== PEX6, Peroxisomal ATPase PEX6, Homo sapiens [Q13608] ==

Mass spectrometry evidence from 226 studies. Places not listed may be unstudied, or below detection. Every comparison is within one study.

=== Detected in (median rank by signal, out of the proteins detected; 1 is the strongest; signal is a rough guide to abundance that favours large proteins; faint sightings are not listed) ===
kidney [#1600 of 5200 (2 studies, 810 to 2300)]
intestine [#1200 of 2600 (1 study)]
HEK293 Flp-In cells [#2200 of 8400 (1 study)]
jejunal enteroids [#2200 of 6700 (1 study)]
jejunal enterocytes [#2200 of 6200 (1 study)]
kidney tubulointerstitium [#2300 of 6800 (1 study)]
iPSC-derived astrocytes [#2400 of 6800 (2 studies, 980 to 3700)]
hepatocytes [#1900 of 4300 (4 studies, 1000 to 2400)]
LS180 cells [#3400 of 11000 (1 study)]
NCI-H660 cells [#3300 of 9500 (1 study)]
HL-60 cells [#2300 of 4800 (2 studies, 1900 to 2800)]
1321N1 cells [#3500 of 11000 (1 study)]
BT-20 cells [#3200 of 8100 (1 study)]
MD55A3 cells [#3100 of 7700 (1 study)]
A375 cells [#3200 of 8100 (3 studies, 3000 to 5800)]
CD4+ T cells [#3200 of 7700 (1 study)]
jejunal mucosa [#2900 of 6400 (1 study)]
Flp-In 293 cells [#3200 of 7700 (1 study)]
SU.86.86 cells [#3300 of 7900 (1 study)]
mesenchymal stem cells [#3100 of 6900 (2 studies, 1200 to 5000)]
rectal cancer [#2400 of 4000 (1 study)]
NCI-H292 cells [#2900 of 6000 (1 study)]
proximal tubular epithelial cells [#3100 of 6400 (1 study)]
A431 cells [#3500 of 8000 (2 studies, 3000 to 3900)]
glioma stem cells [#3300 of 7000 (1 study)]
kidney tubules [#2800 of 5000 (1 study)]
SK-BR-3 cells [#3000 of 5600 (1 study)]
TT cells [#3600 of 8100 (1 study)]
colon goblet cells [#3300 of 6800 (1 study)]
Mast97 cells [#3800 of 8700 (1 study)]
BT-474 cells [#3600 of 7700 (2 studies, 2700 to 4400)]
OVCAR-3 cells [#3800 of 8700 (2 studies, 2800 to 4800)]
SaOS-2 cells [#3000 of 5400 (2 studies, 2600 to 3400)]
D283 Med cells [#4000 of 9600 (1 study)]
OV231 cells [#3500 of 7200 (1 study)]
embryonic stem cells [#4000 of 9000 (3 studies, 3300 to 5800)]
Flp-In T-REx 293 cells [#3800 of 8300 (1 study)]
intestinal epithelial cell monolayers [#3100 of 5500 (1 study)]
KYSE-270 cells [#3800 of 8300 (1 study)]
SUM159PT cells [#3400 of 6400 (3 studies, 3300 to 4400)]
MDA-MB-468 cells [#3500 of 6700 (3 studies, 2900 to 3900)]
MDA-MB-231-LM2 cells [#3200 of 5600 (1 study)]
SCaBER cells [#3200 of 5400 (1 study)]
cultured adipocytes [#3400 of 6000 (1 study)]
liver metastasis [#3700 of 7000 (1 study)]
COR-L24 cells [#4100 of 8500 (1 study)]
SW1463 cells [#4100 of 8600 (1 study)]
HCT116 cells [#4400 of 9900 (2 studies, 3000 to 5800)]
intestinal organoid monolayers (Homo sapiens with microbial community) [#3600 of 6300 (1 study)]
K562 cells [#3800 of 7200 (10 studies, middle half 3500 to 4600)]
enteroids [#3600 of 6300 (1 study)]
granulosa cells [#3100 of 4600 (1 study)]
A549 cells (Homo sapiens with Influenza A virus) [#4300 of 8800 (2 studies, 4100 to 4500)]
T47D cells [#3500 of 5900 (3 studies, 2700 to 4600)]
PEO1 cells [#3600 of 6300 (1 study)]
breast tumor [#3500 of 5700 (2 studies, 2900 to 4000)]
valve interstitial cells [#4000 of 7600 (1 study)]
pancreas [#3600 of 6200 (1 study)]
LNCaP cells [#4300 of 8800 (1 study)]
H441 cells [#4100 of 7700 (2 studies, 4000 to 4200)]
MAST109 cells [#4300 of 8700 (1 study)]
liver spheroids [#3600 of 5900 (1 study)]
AML cells [#3600 of 6000 (1 study)]
foreskin fibroblasts [#4400 of 9000 (1 study)]
cultured breast cell line [#4000 of 6900 (1 study)]
PC-3 cells [#4500 of 9000 (1 study)]
memory T cells [#3500 of 5500 (1 study)]
22Rv1 cells [#3800 of 6300 (4 studies, 3000 to 4000)]
Huh7 cells (Homo sapiens with MERS coronavirus) [#4000 of 6900 (1 study)]
MDA-MB-231 cells [#4300 of 7900 (6 studies, 3200 to 6200)]
embryoid bodies [#4700 of 9500 (1 study)]
MCF10A cells [#4000 of 6800 (4 studies, 3200 to 5400)]
U1 cells (Homo sapiens with Human immunodeficiency virus 1) [#3900 of 6400 (1 study)]
HAP1 cells [#4400 of 8100 (4 studies, 2900 to 5800)]
MIA PaCa-2 cells [#4100 of 6900 (4 studies, 3700 to 4500)]
HEK293 cells [#4300 of 7500 (11 studies, middle half 3800 to 4700)]
LS1034 cells [#4400 of 7900 (1 study)]
naive T cells [#3700 of 5400 (1 study)]
KM12 cells [#4100 of 6700 (1 study)]
VCaP cells [#4200 of 7100 (1 study)]
PANC-1 cells [#4600 of 8500 (2 studies, 4500 to 4700)]
Huh7 cells [#4300 of 7500 (4 studies, 4000 to 5800)]
kidney cortex [#4000 of 6200 (1 study)]
SK-MEL-28 cells [#5300 of 11000 (1 study)]
N/TERT-1 keratinocytes [#4300 of 6900 (1 study)]
Huh7 cells (Homo sapiens with Severe acute respiratory syndrome coronavirus 2) [#4500 of 7600 (1 study)]
KCNR cells [#4800 of 8700 (1 study)]
HaCaT cells [#4900 of 9000 (2 studies, 4700 to 5100)]
OCI-Ly1 cells [#4600 of 7900 (1 study)]
A549 cells [#4500 of 7400 (8 studies, middle half 4100 to 4900)]
iPSC-derived macrophages [#5000 of 9100 (1 study)]
umbilical vein endothelial cells [#4200 of 6500 (1 study)]
liver [#4100 of 6100 (5 studies, 1900 to 4500)]
HEK293T cells [#4500 of 7400 (3 studies, 3900 to 5000)]
EBC-1 cells [#4400 of 7100 (1 study)]
T-REx-293 cells [#5000 of 8900 (1 study)]
NCI-H2030 cells [#4700 of 7900 (1 study)]
hepatic stellate cells [#4200 of 6400 (1 study)]
NB1 cells [#4800 of 8300 (2 studies, 4100 to 5500)]
colon organoids [#4600 of 7500 (1 study)]
SW480 cells [#4800 of 8200 (4 studies, 2700 to 5100)]
induced hepatocytes [#4100 of 5900 (1 study)]
prostate cancer organoids [#4500 of 7100 (1 study)]
induced pluripotent stem cells [#5000 of 8800 (4 studies, 4700 to 5500)]
transplanted colon organoids [#4400 of 6700 (1 study)]
K029A cells [#4400 of 6600 (1 study)]
SW1990 cells [#4500 of 7000 (1 study)]
skin tumor [#4400 of 6500 (1 study)]
293T cells [#4700 of 7600 (1 study)]
SEM cells [#4900 of 8100 (1 study)]
Jurkat cells [#4900 of 8100 (4 studies, 3800 to 5500)]
CD8+ CAR-T cells [#4400 of 6400 (1 study)]
metastatic pancreatic ductal adenocarcinoma tumor [#4600 of 7000 (1 study)]
293T cells (Homo sapiens with Severe acute respiratory syndrome coronavirus 2) [#4800 of 7600 (1 study)]
SNU-423 cells [#4500 of 6600 (1 study)]
U937 cells [#4600 of 6800 (2 studies, 4200 to 4900)]
glioblastoma cells [#5100 of 8700 (2 studies, 4700 to 5600)]
HT-29 cells [#5300 of 9100 (3 studies, 5200 to 5900)]
microglia [#4700 of 7200 (1 study)]
H460 cells [#4500 of 6500 (1 study)]
MEG-01 cells [#4800 of 7400 (1 study)]
hESC-derived organoids [#4700 of 7200 (1 study)]
MEL202 R625G-DEG cells [#5000 of 7900 (1 study)]
lung [#5600 of 9800 (2 studies, 4900 to 6200)]
SW620 cells [#5000 of 7900 (1 study)]
Ramos cells [#4600 of 6600 (1 study)]
trophectoderm-like cells [#5300 of 8600 (1 study)]
HaCaT cells (Homo sapiens with Human alphaherpesvirus 1) [#4600 of 6600 (1 study)]
placenta barrier model [#4800 of 7000 (1 study)]
RC-K8 cells [#5100 of 7800 (1 study)]
medulloblastoma [#5200 of 8200 (1 study)]
retinal pigment epithelium [#4900 of 7100 (1 study)]
medulloblastoma tumor [#5300 of 8300 (1 study)]
MM.1S cells [#5300 of 8300 (1 study)]
melanoma [#5000 of 7300 (1 study)]
cultured cancer cells [#5300 of 8300 (1 study)]
NCI-H929 cells [#5400 of 8500 (1 study)]
HT-1080 cells [#5500 of 8500 (2 studies, 4900 to 6100)]
kidney tubular epithelial cells [#5700 of 9200 (1 study)]
JJN-3 cells [#5500 of 8400 (1 study)]
hTERT RPE-1 cells [#5300 of 7800 (2 studies, 4900 to 5600)]
HMC3 cells [#5400 of 8200 (1 study)]
SH-SY5Y cells [#5700 of 9000 (4 studies, 3100 to 6000)]
ARPE-19 cells [#5500 of 8300 (1 study)]
PSN1 cells [#5800 of 8900 (1 study)]
prostate cancer cells [#6100 of 9600 (1 study)]
ovarian tumor [#5900 of 8900 (1 study)]
LP-1 cells [#5600 of 8100 (1 study)]
endothelial colony forming cells [#5700 of 8300 (1 study)]
lymphoma cell lines [#6100 of 9100 (1 study)]
U2OS cells [#6000 of 8700 (1 study)]
colorectal tumor [#6500 of 10000 (1 study)]
Merkel cell carcinoma xenograft tumor (Homo sapiens with Mus musculus) [#6900 of 11000 (1 study)]

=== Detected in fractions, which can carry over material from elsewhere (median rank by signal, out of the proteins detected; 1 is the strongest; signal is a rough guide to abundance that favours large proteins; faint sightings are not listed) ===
K562 cells, mitochondria [#630 of 3100 (1 study)]

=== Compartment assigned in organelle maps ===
peroxisome [HEK293 cells, iNeurons]
endoplasmic reticulum (UniProt gives cytoplasm and cytosol) [A549 cells]
Golgi apparatus, including endosome and lysosome (UniProt gives cytoplasm and cytosol) [HCC827 cells]

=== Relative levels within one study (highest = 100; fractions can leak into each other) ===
SK-BR-3 cells 100, HCC70 cells 77, HCC1937 cells 70, HCC1187 cells 59, down to MCF7 cells 34
HCC1419 cells 100, T47D cells 72, HCC38 cells 56, BT-20 cells 54, down to MCF7 cells 27
hepatocytes 100, hepatic stellate cells 11, Kupffer cells 4, liver sinusoidal endothelial cells 4
A375 cells 100, RPMI-7951 cells 66, G-361 cells 57, SH-4 cells 51, down to SK-MEL-1 cells 42
CAL-33 cells 100, SK-N-AS cells 81, Jurkat cells 34, HEK293T cells 18
A431 cells 100, K562 cells 77, NCI-H2030 cells 63, Jurkat cells 61, down to MCF7 cells 16
fractions of HEK293T cells: REEP5-positive ER membrane vesicles 100, microsomes 52, whole 32

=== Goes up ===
22Rv1 prostate cancer cells vs benign RWPE-1 cells, both in MEM — human 22Rv1 prostate cancer cells vs human RWPE-1 benign prostate epithelial cells — 2.6× (n=3)
ITM2B knockdown vs control — migrasomes purified from human 786-O renal carcinoma cells — 1.6× (n=3)
RTCB knockout vs non-targeting control, both pre-treated with interferon alpha — human A549 lung adenocarcinoma cells pre-treated with interferon alpha — quantified only in RTCB KO (n=4)
14 days of differentiation (PBS) vs undifferentiated — human neural stem cells differentiated in culture for 14 days vs human neural stem cells in culture — 1.5× (n=3)
Torin2 (24 h) vs DMSO — human HMC3 microglial cells — 2× (n=3)
induced hepatocytes vs iPSCs, both control — induced hepatocytes differentiated from human iPSCs in culture vs human induced pluripotent stem cells — 1.5× (n=5)
day 7 of neuronal induction vs undifferentiated iPSCs — human iPSC-derived cells carrying doxycycline-inducible NGN2, cultured feeder-free — 1.8× (n=3)
day 14 of neuronal induction vs undifferentiated iPSCs — human iPSC-derived cells carrying doxycycline-inducible NGN2, cultured feeder-free — 2× (n=3)
day 17 of differentiation vs day 0 — human induced pluripotent stem cells differentiated into keratinocytes in culture — 1.8× (n=5)
day 17 of differentiation vs day 0 iPSCs — human Ff-I01 iPSCs differentiated into hepatocyte-like cells in 2D culture — 6.4× (n=2)
day 21 of differentiation vs day 0 iPSCs — human Ff-I01 iPSCs differentiated into hepatocyte-like cells in 2D culture — 2.9× (n=3)
hepatocellular carcinoma tumor vs adjacent non-tumor tissue — liver tissue from patients with hepatocellular carcinoma — 2.2× (n=124)
CL1-5 cell line vs CL1-0 cell line — membrane proteins from human lung adenocarcinoma cell lines — 1.6× (n=3)
STARD7 shRNA knockdown vs control shRNA — human MCF7 breast cancer cells — 1.6× (n=3)
radioresistant vs parental (radiosensitive) — human MDA-MB-231 triple-negative breast cancer cells — 4.5× (n=3)
doxycycline-induced EWSR1-FLI1 knockdown vs untreated — human MHH-ES-1 Ewing sarcoma cells with doxycycline-inducible EWSR1-FLI1 shRNA — 2.1× (n=3)
dexamethasone plus spironolactone 10 µM vs solvent control — human MM1.S multiple myeloma cells — 1.6× (n=4)
ONECUT2 induction with doxycycline vs uninduced — human NCI-H510 small cell lung cancer cells with doxycycline-inducible ONECUT2 — 1.9× (n=4)
day 18 vs day 0 of neuronal induction, 2D culture — human ReNcell neural stem cells differentiated into neurons — 1.5× (n=2)
10 µM TBBPS vs DMSO (4 days) — in vitro differentiated human SGBS adipocytes — 1.5× (n=4)
10 µM TBBPS vs DMSO (8 days) — in vitro differentiated human SGBS adipocytes — 1.6× (n=4)
10 µM TCBPS vs DMSO (8 days) — in vitro differentiated human SGBS adipocytes — 1.6× (n=4)
retinoic acid in 10% FBS for 6 days vs undifferentiated — human SH-SY5Y neuroblastoma cells — 1.8× (n=3)
differentiation for 10 days vs undifferentiated, wild type — human SH-SY5Y neuroblastoma cells — 1.6× (n=3)
2% DMSO vs N2B27 medium without DMSO — human naive pluripotent stem cells differentiated in 2D culture toward trophectoderm — 1.6×
DON plus prostratin vs untreated — human U1 promonocytic cells latently infected with HIV-1 — 2× (n=3)

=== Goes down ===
CB039 (24 h) vs DMSO — human HCT-116 colon cancer cells — 1.6× (n=4)
chronic heat stress 39 °C for 1 day vs 37 °C, wild type — human HEK293T cells — 1.7× (n=3)
DMAG-17 (3 days) vs untreated — proliferative early-passage human IMR90 lung fibroblasts — 2.2× (n=3)
day 2 vs day 0 of neuronal differentiation — H9 human embryonic stem cells differentiating into induced neurons by NGN2 induction — 1.3× (n=2)
day 4 vs day 0 of neuronal differentiation — H9 human embryonic stem cells differentiating into induced neurons by NGN2 induction — 1.9× (n=2)
day 6 vs day 0 of neuronal differentiation — H9 human embryonic stem cells differentiating into induced neurons by NGN2 induction — 2.3× (n=2)
day 8 vs day 0 of neuronal differentiation — H9 human embryonic stem cells differentiating into induced neurons by NGN2 induction — 2.3× (n=2); this study has 2 more such comparisons
day 7 of neuronal differentiation vs undifferentiated iPSCs — human KOLF2.1J iPSCs differentiated into neurons in culture — 1.6× (n=5)
basal-out suspension culture vs Matrigel culture, both in differentiation medium for 6 days — human jejunal enteroids derived from adult stem cells — 1.8× (n=4)
apical-out suspension culture vs Matrigel culture, both in differentiation medium for 6 days — human jejunal enteroids derived from adult stem cells — 2× (n=4)
DNMT3L knockout vs wild type — chromatin-enriched fraction of human H9 naive pluripotent stem cells — 6.2× (n=3)
long-term zinc treatment vs untreated — human PC-3 prostate cancer cells — 1.9× (n=3)
JNJ-64619178 plus indisulam (96 h) vs DMSO — human PSN1 pancreatic cancer cells — 1.7× (n=8)
10 µM TBBPA vs DMSO (8 days) — in vitro differentiated human SGBS adipocytes — 1.7× (n=4)
10 µM TCBPA vs DMSO (8 days) — in vitro differentiated human SGBS adipocytes — 1.7× (n=4)

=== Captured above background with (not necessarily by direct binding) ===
anti-PP4C vs IgG, control shRNA — immunoprecipitates from human 59M ovarian cancer cells — quantified only in ctrl PP4C IP (n=3)
V5-CT45 pull-down vs V5 alone — anti-V5 pull-downs from human COV318 ovarian cancer cells — quantified only in COV318 V5-CT45 (n=3)
anti-Protrudin immunoprecipitation vs no-antibody control — immunoprecipitates from DSP-crosslinked human HCT116 cells — 9.2× (n=3)
HA-tagged VCP pull-down vs empty-vector control pull-down, mock-infected — anti-HA pull-downs from human Huh7.5 hepatoma cells — quantified only in VCP mock (n=5)
AS25 monobody pull-down vs HA4 Y87A control monobody pull-down — streptavidin pull-downs with biotinylated monobodies from human K562 cell lysate — quantified only in AS25 (n=3)
APEX2-ULK1-K46I vs APEX2 alone, both tethered to mitochondria — APEX2 proximity-labelling streptavidin pull-downs from human U2OS Flp-In T-REx cells expressing mitochondria-anchored FRB-FIS1 — 5.7× (n=3)

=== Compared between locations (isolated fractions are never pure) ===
late vs early endosomes, infected without amphotericin B — Homo sapiens A549 cells — 2.1× lower (n=3)
membrane/organelle fraction vs cytosol, resting cells — Homo sapiens CD4+ T cells — 2.7× higher (n=3)
FOXJ1-positive vs FOXJ1-negative epithelium — laser-microdissected epithelial cells from human fallopian tube lesions and high-grade serous carcinoma — 1.5× higher (n=25)
microsomes vs cell lysate — human HEK293T cells expressing cleavable epitope-tagged REEP5 — 1.5× higher (n=3)
hepatic stellate cells vs hepatocytes — Homo sapiens — 8.7× lower (n=3)
liver sinusoidal endothelial cells vs hepatocytes — Homo sapiens — 25× lower (n=3)

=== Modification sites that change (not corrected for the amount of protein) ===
S878 phosphorylation (Q13608): advanced heart failure vs non-failing control — left ventricle myocardium of adult humans — 2.2× lower (n=8)